Title: UDP-glucose 6-dehydrogenase (LOC101246311) in Solanum lycopersicum

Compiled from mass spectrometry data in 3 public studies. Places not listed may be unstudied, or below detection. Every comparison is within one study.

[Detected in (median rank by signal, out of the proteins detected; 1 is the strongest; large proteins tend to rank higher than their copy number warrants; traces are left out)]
• stamen | #1200 of 2100 (1 study)
• leaf | #1200 of 2100 (1 study)

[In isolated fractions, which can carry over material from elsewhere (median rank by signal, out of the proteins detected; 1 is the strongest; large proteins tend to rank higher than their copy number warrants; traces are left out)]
• phloem exudate | #260 of 1900 (1 study)